Zea mays LOC542320 (Chlorophyll a-b binding protein, chloroplastic)

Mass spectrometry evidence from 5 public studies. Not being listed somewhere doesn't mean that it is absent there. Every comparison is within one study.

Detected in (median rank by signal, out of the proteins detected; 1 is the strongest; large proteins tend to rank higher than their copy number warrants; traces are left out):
- leaf; rank 32 of 1500 (3 studies, 25 to 170)
- root; rank 3200 of 5200 (1 study)

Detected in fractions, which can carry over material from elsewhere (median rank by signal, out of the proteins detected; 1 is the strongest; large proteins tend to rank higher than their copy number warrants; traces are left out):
- leaf, depleted of abundant proteins; rank 150 of 2100 (1 study)

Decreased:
- leaves of popcorn maize seedlings of the osmotic-tolerant inbred line 1824-2 | PEG osmotic stress vs control in tolerant line | quantified only in Tolerant control (n=3)
- leaves of popcorn maize seedlings of the osmotic-sensitive inbred line 1877-3 | PEG osmotic stress vs control in sensitive line | 16x (n=3)